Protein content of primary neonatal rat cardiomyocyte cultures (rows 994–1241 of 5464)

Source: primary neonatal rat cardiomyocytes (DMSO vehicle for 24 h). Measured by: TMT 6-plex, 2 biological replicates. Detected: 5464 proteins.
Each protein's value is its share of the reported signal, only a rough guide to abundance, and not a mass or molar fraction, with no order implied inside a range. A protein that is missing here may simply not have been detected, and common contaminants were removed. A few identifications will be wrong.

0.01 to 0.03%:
symbol,protein_id,protein
Aak1,F1LRI7,F1LRI7_RAT AP2-associated protein kinase 1
Abcd3,P16970,ATP-binding cassette sub-family D member 3
Acaa1a,P21775,"3-ketoacyl-CoA thiolase A, peroxisomal"
Acot1,O88267,Acyl-coenzyme A thioesterase 1
Acsf3,D3ZUX7,D3ZUX7_RAT Protein Acsf3
Actn3,Q8R4I6,"Q8R4I6_RAT Actinin alpha 3, isoform CRA_a"
Actr1a,P85515,Alpha-centractin
Afdn,O35889,Afadin
Ahcyl1,B5DFN2,S-adenosylhomocysteine hydrolase-like protein 1
Akap6,Q9WVC7,A-kinase anchor protein 6
Akt1,P47196,RAC-alpha serine/threonine-protein kinase
Aldh3a2,P30839,Aldehyde dehydrogenase family 3 member A2
Apex1,P43138,DNA repair nuclease/redox regulator APEX1
Api5,B1WC49,B1WC49_RAT Api5 protein
Apool,Q5U1W6,Q5U1W6_RAT Apolipoprotein O-like
Arfgap1,Q62848,ADP-ribosylation factor GTPase-activating protein 1
Arfgap2,Q3MID3,ADP-ribosylation factor GTPase-activating protein 2
Atad1,Q505J9,Outer mitochondrial transmembrane helix translocase
Atp2b1,D3ZAE5,"D3ZAE5_RAT ATPase, Ca++ transporting, plasma membrane 1, isoform CRA_b"
Atxn2,F1M049,F1M049_RAT Protein Atxn2
Bckdha,P11960,"2-oxoisovalerate dehydrogenase subunit alpha, mitochondrial"
Blmh,P70645,Bleomycin hydrolase
Btf3l4,D4A3I4,D4A3I4_RAT Protein Btf3l4
Bzw2,Q9WTT7,eIF5-mimic protein 1
Cacna2d2,Q8CFG6,Voltage-dependent calcium channel subunit alpha-2/delta-2
Camk2a,P11275,Calcium/calmodulin-dependent protein kinase type II subunit alpha
Camk2d,P15791,Calcium/calmodulin-dependent protein kinase type II subunit delta
Capns1,Q64537,Calpain small subunit 1
Cbx3,Q5RJK5,"Q5RJK5_RAT Chromobox homolog 3 (HP1 gamma homolog, Drosophila)"
Ccar1,D4A2P1,D4A2P1_RAT Protein Ccar1
Ccdc93,Q5BJT7,Coiled-coil domain-containing protein 93
Cd36,Q07969,Platelet glycoprotein 4
Cdc5l,O08837,Cell division cycle 5-like protein
Chordc1,D4A4T9,Cysteine and histidine-rich domain-containing protein 1
Clint1,Q6DGF2,Q6DGF2_RAT Enthoprotin
Cmpk1,Q4KM73,UMP-CMP kinase
Cnn2,D3ZRX9,D3ZRX9_RAT Protein Cnn2
Cnot1,G3V7M0,G3V7M0_RAT Protein Cnot1
Col12a1,F1LQC3,F1LQC3_RAT Collagen alpha-1(XII) chain
Coq9,Q68FT1,"Ubiquinone biosynthesis protein COQ9, mitochondrial"
Coro1b,G3V940,G3V940_RAT Coronin
Cox6c2,P11951,Cytochrome c oxidase subunit 6C-2
Cpd,Q9JHW1,Carboxypeptidase D
Cpne3,D3ZLA3,D3ZLA3_RAT Copine 3 protein
Crmp1,Q62950,Dihydropyrimidinase-related protein 1
Cse1l,D3ZPR0,D3ZPR0_RAT Chromosome segregation 1-like (S. cerevisiae) (Predicted)
Ctsa,Q6AYS3,Q6AYS3_RAT Protective protein for beta-galactosidase
Ctsl,P07154,Procathepsin L
Cul3,B5DF89,Cullin-3
Cux1,F1LM15,F1LM15_RAT Homeobox protein cut-like 1
Dbnl,Q9JHL4,Drebrin-like protein
Ddost,Q641Y0,Dolichyl-diphosphooligosaccharide--protein glycosyltransferase 48 kDa subunit
Ddx39a,Q5U216,ATP-dependent RNA helicase DDX39A
Ddx39b,Q63413,Spliceosome RNA helicase Ddx39b
Ddx46,Q62780,Probable ATP-dependent RNA helicase DDX46
Ddx58,D4ADT5,D4ADT5_RAT Protein Ddx58
Decr1,Q64591,"2,4-dienoyl-CoA reductase [(3E)-enoyl-CoA-producing], mitochondrial"
Dmd,F1LN35,F1LN35_RAT Dystrophin
Dnaja3,G3V6I5,G3V6I5_RAT Protein Dnaja3
Dnajc3,Q9R0T3,DnaJ homolog subfamily C member 3
Dnajc8,Q642C0,DnaJ homolog subfamily C member 8
Dock7,F1LRS2,F1LRS2_RAT Protein Dock7
Dync1li2,Q62698,Cytoplasmic dynein 1 light intermediate chain 2
Edc4,Q3ZAV8,Enhancer of mRNA-decapping protein 4
Eftud1,D3ZXJ5,D3ZXJ5_RAT Protein Eftud1
Eftud2,F1LM66,F1LM66_RAT Protein Eftud2
Eif2ak2,Q63184,"Interferon-induced, double-stranded RNA-activated protein kinase"
Eif3g,Q5RK09,Eukaryotic translation initiation factor 3 subunit G
Eif3h,Q6P9U8,Eukaryotic translation initiation factor 3 subunit H
Eif3i,B0BNA7,Eukaryotic translation initiation factor 3 subunit I
Eif3j,A0JPM9,Eukaryotic translation initiation factor 3 subunit J
Eif3l,G3V7G9,G3V7G9_RAT Eukaryotic translation initiation factor 3 subunit L
Elavl1,B5DF91,ELAV-like protein 1
Elob,P62870,Elongin-B
Emc1,D4A994,D4A994_RAT Protein Emc1
Eml2,Q6P6T4,Echinoderm microtubule-associated protein-like 2
Ephx1,P07687,Epoxide hydrolase 1
Eps15l1,D3ZJR1,D3ZJR1_RAT Epidermal growth factor receptor pathway substrate 15-like 1
Erlin2,B5DEH2,Erlin-2
Ero1a,Q8R4A1,ERO1-like protein alpha
Esd,B0BNE5,S-formylglutathione hydrolase
Fabp5,P55053,Fatty acid-binding protein 5
Fbl,P22509,rRNA 2'-O-methyltransferase fibrillarin
Fech,D3ZBM3,D3ZBM3_RAT Ferrochelatase
Filip1,Q8K4T4,Filamin-A-interacting protein 1
Gart,G3V918,"G3V918_RAT Phosphoribosylglycinamide formyltransferase, isoform CRA_a"
Gba,B2RYC9,B2RYC9_RAT Gba protein
Gfpt1,P82808,Glutamine--fructose-6-phosphate aminotransferase [isomerizing] 1
Gk,Q63060,Glycerol kinase
Golga4,Q5U4E6,Golgin subfamily A member 4
Gpc1,Q6P7Q2,Q6P7Q2_RAT Glypican-1
Gpc4,Q642B0,Q642B0_RAT Glypican 4
Gps1,P97834,COP9 signalosome complex subunit 1
Gpx1,P04041,Glutathione peroxidase 1
Grsf1,F1LRK4,F1LRK4_RAT Protein Grsf1
Gsk3a,P18265,Glycogen synthase kinase-3 alpha
Gsta4,P14942,Glutathione S-transferase alpha-4
Gstm2,P08010,Glutathione S-transferase Mu 2
Gsto1,Q9Z339,Glutathione S-transferase omega-1
Gtf2i,Q5U2Y1,General transcription factor II-I
Hccs,D3ZL85,D3ZL85_RAT Protein Hccs
Hgs,Q9JJ50,Hepatocyte growth factor-regulated tyrosine kinase substrate
Hibadh,P29266,"3-hydroxyisobutyrate dehydrogenase, mitochondrial"
Hmga1,Q8K585,High mobility group protein HMG-I/HMG-Y
Hmgb2,P52925,High mobility group protein B2
Hmgcl,P97519,"Hydroxymethylglutaryl-CoA lyase, mitochondrial"
Hmgn2,P18437,Non-histone chromosomal protein HMG-17
Hnrnpa0,F1M3H8,F1M3H8_RAT Protein Hnrnpa0
Hnrnpul1,D4A962,D4A962_RAT Heterogeneous nuclear ribonucleoprotein U-like 1 (Predicted)
Hsd17b10,O70351,3-hydroxyacyl-CoA dehydrogenase type-2
Hspb8,Q9EPX0,Heat shock protein beta-8
Impa1,P97697,Inositol monophosphatase 1
Impdh2,E9PU28,Inosine-5'-monophosphate dehydrogenase 2
Ina,P23565,Alpha-internexin
Itsn1,Q9WVE9,Intersectin-1
Klc2,B2GV74,"B2GV74_RAT Kinesin light chain 2 (Predicted), isoform CRA_b"
Klc4,Q5PQM2,Kinesin light chain 4
Lactb,D3ZFJ6,"D3ZFJ6_RAT Lactamase, beta (Predicted)"
Lamp1,P14562,Lysosome-associated membrane glycoprotein 1
Larp1,F1M062,F1M062_RAT Protein Larp1
Lima1,F1LR10,LIM domain and actin-binding protein 1
LOC100359600,M0R7I0,M0R7I0_RAT Importin subunit alpha
LOC100911677,M0R9Q1,M0R9Q1_RAT Protein LOC100911677
LOC100911774,Q1RP74,Q1RP74_RAT Protein LOC100911774
Lrpap1,Q99068,Alpha-2-macroglobulin receptor-associated protein
Lrrfip2,Q4V7E8,Leucine-rich repeat flightless-interacting protein 2
Maged2,Q3B7U1,"Q3B7U1_RAT Melanoma antigen, family D, 2"
Mapk1,P63086,Mitogen-activated protein kinase 1
Mcm3,D3ZFP4,D3ZFP4_RAT Protein Mcm3
Mcm6,A9CMB8,A9CMB8_RAT DNA replication licensing factor MCM6
Metap2,P38062,Methionine aminopeptidase 2
Mia3,M0RBX9,M0RBX9_RAT Protein Mia3
Mlip,F1LWR6,F1LWR6_RAT Protein Mlip
Mrpl37,Q6AXT0,Large ribosomal subunit protein mL37
Mrpl39,M0R6J0,M0R6J0_RAT Protein Mrpl39
Mrps23,D3ZIN7,"D3ZIN7_RAT Mitochondrial ribosomal protein S23 (Predicted), isoform CRA_b"
Mt-co2,P00406,Cytochrome c oxidase subunit 2
Mta2,B2GV01,"B2GV01_RAT Metastasis-associated gene family, member 2"
Mtdh,Q9Z1W6,Protein LYRIC
Mut,D3ZKG1,D3ZKG1_RAT Protein Mut
Naga,Q66H12,Alpha-N-acetylgalactosaminidase
Nampt,Q80Z29,Nicotinamide phosphoribosyltransferase
Nap1l1,G3V6H9,G3V6H9_RAT Nucleosome assembly protein 1-like 1
Ndufa13,D3ZE15,D3ZE15_RAT Protein LOC100911483
Ndufs8,B0BNE6,"B0BNE6_RAT NADH dehydrogenase (Ubiquinone) Fe-S protein 8 (Predicted), isoform CRA_a"
Nedd8,Q71UE8,Ubiquitin-like protein NEDD8
Niban1,Q9ESN0,Protein Niban 1
Nid1,F1LM84,F1LM84_RAT Nidogen-1
Nln,P42676,"Neurolysin, mitochondrial"
Nop56,Q4KLK7,Q4KLK7_RAT Nucleolar protein 5A
Npc2,Q8CHN5,Q8CHN5_RAT Epididymal secretory protein 1
Nploc4,Q9ES54,Nuclear protein localization protein 4 homolog
Nppa,P01161,Natriuretic peptides A
Nrdc,P47245,Nardilysin
Nucb2,Q9JI85,Nucleobindin-2
Nup153,P49791,Nuclear pore complex protein Nup153
Nup98,P49793,Nuclear pore complex protein Nup98-Nup96
Ogt,P56558,UDP-N-acetylglucosamine--peptide N-acetylglucosaminyltransferase 110 kDa subunit
Otub1,B2RYG6,Ubiquitin thioesterase OTUB1
P4ha2,D3ZGT6,"D3ZGT6_RAT Procollagen-proline, 2-oxoglutarate 4-dioxygenase (Proline 4-hydroxylase), alpha II polypeptide (Predicted), isoform CRA_a"
Pacsin3,G3V9N7,G3V9N7_RAT Protein Pacsin3
Pcmt1,P22062,Protein-L-isoaspartate(D-aspartate) O-methyltransferase
Pcna,P04961,Proliferating cell nuclear antigen
Pdap1,Q62785,28 kDa heat- and acid-stable phosphoprotein
Phyh,P57093,"Phytanoyl-CoA dioxygenase, peroxisomal"
Picalm,O55012,Phosphatidylinositol-binding clathrin assembly protein
Plod1,Q63321,"Procollagen-lysine,2-oxoglutarate 5-dioxygenase 1"
Popdc1,Q3BCU4,Popeye domain-containing protein 1
Ppa2,D4A830,D4A830_RAT Protein Ppa2
Ppp1r12c,D4A5D7,D4A5D7_RAT Protein Ppp1r12c
Prdx3,Q9Z0V6,"Thioredoxin-dependent peroxide reductase, mitochondrial"
Prkca,P05696,Protein kinase C alpha type
Prmt1,Q63009,Protein arginine N-methyltransferase 1
Prps1,P60892,Ribose-phosphate pyrophosphokinase 1
Prrc1,Q3T1I4,Protein PRRC1
Psma2,P17220,Proteasome subunit alpha type-2
Psma5,Q6P9V6,Q6P9V6_RAT Proteasome subunit alpha type
Psmb2,P40307,Proteasome subunit beta type-2
Psmb3,P40112,Proteasome subunit beta type-3
Psmd14,Q4V8E2,"Q4V8E2_RAT Proteasome (Prosome, macropain) 26S subunit, non-ATPase, 14"
Psmd8,F1LMQ3,F1LMQ3_RAT Protein Psmd8
Psme4,F1LS68,F1LS68_RAT Protein Psme4
Ptgr2,Q5BK81,Prostaglandin reductase 2
Ptpn23,F1M951,F1M951_RAT Tyrosine-protein phosphatase non-receptor type 23
Pura,F1LPS8,F1LPS8_RAT Transcriptional activator protein Pur-alpha
Q6LED0,Q6LED0,Histone H3.1
Rab2a,P05712,Ras-related protein Rab-2A
Rac1,Q6RUV5,Ras-related C3 botulinum toxin substrate 1
Rad23b,Q4KMA2,UV excision repair protein RAD23 homolog B
Rala,P63322,Ras-related protein Ral-A
Rap1a,P62836,Ras-related protein Rap-1A
Rcn2,Q62703,Reticulocalbin-2
RGD1309586,D3ZN21,D3ZN21_RAT Protein RGD1309586
RGD1565368,M0R660,M0R660_RAT Protein RGD1565368
Rpl27,P61354,Large ribosomal subunit protein eL27
Rpl27a,P18445,Large ribosomal subunit protein uL15
Rpl29,P25886,Large ribosomal subunit protein eL29
Rpl36a,P83883,Large ribosomal subunit protein eL42
Rpl37a,P61515,Large ribosomal subunit protein eL43
Rps13,P62278,Small ribosomal subunit protein uS15
Rps14,P13471,Small ribosomal subunit protein uS11
Rps23,P62268,Small ribosomal subunit protein uS12
Rps24,P62850,Small ribosomal subunit protein eS24
Rps27l,P24051,Small ribosomal subunit protein eS27-like
Rps29,P62275,Small ribosomal subunit protein uS14
Rps7,P62083,Small ribosomal subunit protein eS7
Rpsa,P38983,Small ribosomal subunit protein uS2
Rras,D3Z8L7,Ras-related protein R-Ras
Rrm1,Q5U2Q5,Q5U2Q5_RAT Ribonucleoside-diphosphate reductase
Ruvbl1,P60123,RuvB-like 1
Ruvbl2,G3V8T5,G3V8T5_RAT Protein Ruvbl2
Sacm1l,Q9ES21,Phosphatidylinositol-3-phosphatase SAC1
Samd9l,E9PTD6,E9PTD6_RAT Protein Samd9l
Sbds,Q5RK30,Ribosome maturation protein SBDS
Scarb2,P27615,Lysosome membrane protein 2
Sec16a,D3ZN76,D3ZN76_RAT Protein Sec16a
Serpinb1a,Q4G075,Leukocyte elastase inhibitor A
Serpinb9,Q6AYF8,Q6AYF8_RAT Protein Serpinb9
Sgta,O70593,Small glutamine-rich tetratricopeptide repeat-containing protein alpha
Shroom3,F1LP26,F1LP26_RAT Protein Shroom3
Slc25a11,P97700,Mitochondrial 2-oxoglutarate/malate carrier protein
Slc25a24,B1WC67,B1WC67_RAT Protein Slc25a24
Slc3a2,Q794F9,Amino acid transporter heavy chain SLC3A2
Smarcc2,D4A510,D4A510_RAT Protein Smarcc2
Snrnp70,B2RZ74,B2RZ74_RAT Protein Snrnp70
Snx5,B1H267,Sorting nexin-5
Snx6,B5DEY8,B5DEY8_RAT Protein Snx6
Sptb,Q6XDA0,Q6XDA0_RAT Erythroid spectrin beta
Sri,B0BNJ1,B0BNJ1_RAT LOC683667 protein
Srsf3,Q0ZFS8,Q0ZFS8_RAT Protein LOC100910660
Srsf7,D4A720,D4A720_RAT Protein Srsf7
Stoml2,Q4FZT0,"Stomatin-like protein 2, mitochondrial"
Strn,G3V6L8,"G3V6L8_RAT RCG61894, isoform CRA_a"
Syne1,D3ZEA8,D3ZEA8_RAT Protein Syne1
Synpo,Q9Z327,Synaptopodin
Tgfb1i1,Q99PD6,Transforming growth factor beta-1-induced transcript 1 protein
Tnks1bp1,D3ZF26,D3ZF26_RAT Protein Tnks1bp1
Tor1aip1,Q5PQX1,Torsin-1A-interacting protein 1
Trim55,Q5PQN5,Tripartite motif-containing protein 55
Trmt10c,Q5U2R4,tRNA methyltransferase 10 homolog C
Ube2v2,Q7M767,Ubiquitin-conjugating enzyme E2 variant 2
Ube3a,F1M7B8,F1M7B8_RAT Protein Ube3a
Ufd1,Q9ES53,Ubiquitin recognition factor in ER-associated degradation protein 1
Ufl1,B2GV24,E3 UFM1-protein ligase 1
Uqcrb,B2RYS2,B2RYS2_RAT Cytochrome b-c1 complex subunit 7
Uqcrfs1,P20788,"Cytochrome b-c1 complex subunit Rieske, mitochondrial"
Usp15,Q9R085,Ubiquitin carboxyl-terminal hydrolase 15
Ybx3,Q62764,Y-box-binding protein 3